**Catalase (Cat), Mesocricetus auratus**

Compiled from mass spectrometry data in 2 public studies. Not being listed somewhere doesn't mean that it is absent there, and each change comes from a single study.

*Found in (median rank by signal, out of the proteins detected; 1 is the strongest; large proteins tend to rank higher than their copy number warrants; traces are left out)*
• BHK-21 cells; no. 250 of 7000 (1 study)
• inferior colliculus; no. 770 of 5000 (1 study)

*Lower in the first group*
• 4 °C cold exposure vs 37 °C, in hamster BHK-21 fibroblast cells: 1.6-fold (n=4)